**Vitreous humor proteins in proliferative diabetic retinopathy compared with age-related macular degeneration in humans**

Vitreous humor was collected during vitrectomy from patients with proliferative diabetic retinopathy and from patients with age-related macular degeneration. It was depleted of abundant plasma proteins and analysed by label-free mass spectrometry. Diabetic retinopathy in its proliferative stage involves new leaky vessels and breakdown of the blood-retinal barrier. Macular degeneration mainly damages the photoreceptors and pigment epithelium of the central retina.

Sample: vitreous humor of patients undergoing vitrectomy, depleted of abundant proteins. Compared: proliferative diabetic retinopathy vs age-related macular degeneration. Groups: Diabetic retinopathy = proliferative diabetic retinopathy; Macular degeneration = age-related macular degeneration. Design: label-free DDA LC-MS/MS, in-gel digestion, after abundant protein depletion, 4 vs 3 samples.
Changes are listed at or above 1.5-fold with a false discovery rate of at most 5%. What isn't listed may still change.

Of 162 proteins compared, 19 were higher and 22 lower in “Diabetic retinopathy” than in “Macular degeneration”.

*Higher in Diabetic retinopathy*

| Gene name | Description | Fold |
| --- | --- | --- |
| FN1 | Fibronectin | 7.1-fold |
| APCS | Serum amyloid P-component | 3.4-fold |
| KLKB1 | Plasma kallikrein | 3.2-fold |
| CFH | Complement factor H | 2.5-fold |
| C6 | Complement component C6 | 2.4-fold |
| APOA4 | Apolipoprotein A-IV | 2.1-fold |
| SERPIND1 | Heparin cofactor 2 | 2-fold |
| C2 | Complement C2 | 2-fold |
| F2 | Prothrombin | 2-fold |
| F12 | Coagulation factor XII | 1.9-fold |
| CFB | Complement factor B | 1.8-fold |
| GC | Vitamin D-binding protein | 1.7-fold |
| C8A | Complement component C8 alpha chain | 1.7-fold |
| C8G | Complement component C8 gamma chain | 1.6-fold |
| ITIH4 | Inter-alpha-trypsin inhibitor heavy chain H4 | 1.6-fold |
| PLG | Plasminogen | 1.6-fold |
| VTN | Vitronectin | 1.6-fold |
| C5 | Complement C5 | 1.6-fold |
| A1BG | Alpha-1B-glycoprotein | 1.6-fold |

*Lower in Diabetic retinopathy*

| Gene name | Description | Fold |
| --- | --- | --- |
| CST3 | Cystatin-C | 7.3-fold |
| APLP2 | Amyloid beta precursor like protein 2 | 3.9-fold |
| RS1 | Retinoschisin | 3.7-fold |
| CRTAC1 | Cartilage acidic protein 1 | 3.5-fold |
| CLSTN1 | Calsyntenin-1 | 3.3-fold |
| SERPINI1 | Neuroserpin | 3-fold |
| VCAN | Versican core protein | 2.8-fold |
| SPON1 | Spondin-1 | 2.8-fold |
| CPE | Carboxypeptidase E | 2.8-fold |
| APP | Amyloid-beta precursor protein | 2.7-fold |
| WIF1 | Wnt inhibitory factor 1 | 2.6-fold |
| CNTN1 | Contactin-1 | 2.4-fold |
| SPOCK1 | Testican-1 | 2.4-fold |
| TPP1 | Tripeptidyl-peptidase 1 | 2.2-fold |
| NPC2 | NPC intracellular cholesterol transporter 2 | 2.2-fold |
| FRZB | Secreted frizzled-related protein 3 | 2.2-fold |
| B4GAT1 | Beta-1,4-glucuronyltransferase 1 | 2.1-fold |
| SEMA7A | Semaphorin-7A | 2.1-fold |
| DKK3 | Dickkopf-related protein 3 | 2-fold |
| PTGDS | Prostaglandin-H2 D-isomerase | 1.8-fold |
| CTSD | Cathepsin D | 1.8-fold |
| ENPP2 | Autotaxin | 1.6-fold |

Fibronectin rises most strongly in diabetic retinopathy vitreous, followed by plasma proteins of complement and coagulation such as serum amyloid P-component, plasma kallikrein, complement factor H and prothrombin, which are consistent with vascular leakage. Cystatin-C shows the largest drop, with APLP2, retinoschisin, calsyntenin-1, APP and neuroserpin also lower, pointing to reduced retina- and neuron-derived secreted proteins relative to plasma influx.